Title: At1g02816 (Uncharacterized protein), Arabidopsis thaliana

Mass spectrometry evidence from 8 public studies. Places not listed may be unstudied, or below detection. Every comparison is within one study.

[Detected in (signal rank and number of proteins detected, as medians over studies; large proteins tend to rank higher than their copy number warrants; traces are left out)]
- dry seed  no. 700 of 2800 (1 study)
- root  no. 1500 of 6400 (2 studies, 860 to 2200)
- whole plant  no. 1700 of 4600 (3 studies, 1600 to 2700)
- shoot  no. 2000 of 3700 (1 study)
- leaf epidermis  no. 2200 of 3700 (1 study)
- leaf  no. 2600 of 3700 (1 study)

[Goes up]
- Arabidopsis thaliana Col-0 plants; carbon starvation vs control with carbon: 2.1× (n=4)
- Arabidopsis thaliana plants; carbon starvation vs control with carbon, in atg7 knockout: 1.6× (n=4)